## Hspb3 (Heat shock protein beta-3) in Mus musculus

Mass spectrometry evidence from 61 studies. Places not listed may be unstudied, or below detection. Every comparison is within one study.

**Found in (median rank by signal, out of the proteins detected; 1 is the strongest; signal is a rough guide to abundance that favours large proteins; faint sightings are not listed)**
- muscle-tendon junction  no. 680 of 3400 (1 study)
- soleus muscle  no. 770 of 3500 (8 studies, middle half 580 to 1000)
- extensor digitorum longus muscle  no. 830 of 3400 (2 studies, 780 to 880)
- gastrocnemius muscle  no. 920 of 3400 (5 studies, 710 to 1500)
- tibialis anterior muscle  no. 780 of 2000 (3 studies, 620 to 1400)
- rectus femoris muscle  no. 930 of 2700 (1 study)
- flexor digitorum brevis muscle  no. 880 of 1700 (1 study)
- skeletal muscle  no. 1400 of 3600 (13 studies, middle half 1100 to 1500)
- right atrium  no. 1700 of 5500 (1 study)
- left atrium  no. 1800 of 5500 (1 study)
- quadriceps muscle  no. 1400 of 3100 (3 studies, 1200 to 1600)
- diaphragm  no. 2000 of 6100 (1 study)
- tendon  no. 1600 of 3600 (1 study)
- triceps brachii muscle  no. 1300 of 2000 (1 study)
- left ventricle  no. 2000 of 4800 (5 studies, 1700 to 3000)
- heart  no. 2000 of 4500 (20 studies, middle half 1700 to 2200)
- C2C12 myotubes  no. 2200 of 5300 (2 studies, 1200 to 3200)
- cardiac outflow tract  no. 2500 of 6200 (1 study)
- heart left ventricle  no. 2100 of 4200 (1 study)
- right ventricle  no. 2300 of 4900 (3 studies, 1900 to 2700)
- muscle  no. 2100 of 3500 (1 study)
- heart infarct border zone  no. 1900 of 2900 (1 study)

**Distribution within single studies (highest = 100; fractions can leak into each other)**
- right atrium 100, left atrium 95, left ventricle 70, right ventricle 48
- skeletal muscle 100, heart 73

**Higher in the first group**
- Bud23 knockout (Mck-Cre) vs Cre-negative littermate control — hearts of 26-day-old Bud23 fl/fl mice — quantified only in Bud23 knockout (n=3)
- heterozygous Chchd10 mutant knock-in vs wild type — heart tissue of mice — 1.9-fold (n=4)
- cardiac-specific Cox10 knockout vs wild type — heart of young mice — 1.9-fold (n=5)
- AAV wild-type Rbm20 vs PBS, in wild-type mice — hearts of mice — 1.5-fold (n=4)
- Rbm20-R636Q homozygous (DCM) vs wild type, both given PBS — hearts of mice — 1.4-fold (n=4)
- Alpk3 W1538X mutant (control AAV9) vs wild type — hearts of adult C57BL/6J mice — 3.8-fold (n=5)
- Rbm20 P635L knock-in vs wild type — NP-40 soluble fraction of left ventricles of 14-17 week old mice — 1.5-fold (n=6)
- Rbm20 R636Q knock-in vs wild type — NP-40 soluble fraction of left ventricles of 14-17 week old mice — 1.5-fold (n=6)

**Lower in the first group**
- Pkp2 conditional knockout vs control — right ventricle of mice — 1.5-fold (n=5)

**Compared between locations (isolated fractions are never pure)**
- right atrium vs right ventricle — heart tissue of mice — 2-fold higher (n=3)